**Staphylococcus aureus SAUSA300_1993, Kinase, pfkB family**

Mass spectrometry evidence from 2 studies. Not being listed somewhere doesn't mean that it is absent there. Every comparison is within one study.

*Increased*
  6 µM L15 (5 h) vs DMSO — Staphylococcus aureus USA300 Lac (JE2) cells — 2.5-fold (n=4)

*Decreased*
  6 h vs 3 h of growth — cells of Staphylococcus aureus USA300 LAC grown in TSB — 7.1-fold (n=4)
  16 h vs 3 h of growth — cells of Staphylococcus aureus USA300 LAC grown in TSB — 4.8-fold (n=4)